# Flagellum-associated coiled-coil domain-containing protein 1 (Flacc1) in Mus musculus [Q8BVM7]

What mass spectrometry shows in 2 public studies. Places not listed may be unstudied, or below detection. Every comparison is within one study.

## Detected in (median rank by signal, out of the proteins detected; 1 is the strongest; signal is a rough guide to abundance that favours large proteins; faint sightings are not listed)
- round spermatids — no. 3200 of 7000 (1 study)
- testis — no. 5300 of 8400 (1 study)

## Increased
- early pachytene vs zygotene spermatocytes [sorted male germ cells from mouse testis]: quantified only in Early pachytene (n=3)